# Gallus gallus JUND Transcription factor JunD

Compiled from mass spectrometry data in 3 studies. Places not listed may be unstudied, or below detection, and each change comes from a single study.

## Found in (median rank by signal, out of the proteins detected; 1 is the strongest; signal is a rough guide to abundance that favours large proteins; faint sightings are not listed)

* bursa of Fabricius (Gallus gallus with Reticuloendotheliosis virus) | #3600 of 5600 (1 study)
* DT40 cells | #4200 of 6100 (1 study)

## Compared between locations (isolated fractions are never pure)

* Gallus gallus embryo cells; migrasomes (collagen) vs cell body: 2.5× lower (n=3)
* Gallus gallus embryo cells; migrasomes (trypsin) vs cell body: 2.7× lower (n=2)